Aedes aegypti 5565783 (Peroxin-19)

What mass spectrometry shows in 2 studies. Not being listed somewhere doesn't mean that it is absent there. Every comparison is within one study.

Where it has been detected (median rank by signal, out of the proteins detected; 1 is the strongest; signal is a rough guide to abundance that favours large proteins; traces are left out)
  Aag-2 cells (Aedes aegypti with Chikungunya virus): #500 of 1300 (1 study)
  Aag-2 cells: #680 of 1400 (1 study)
  midgut: #1300 of 2900 (1 study)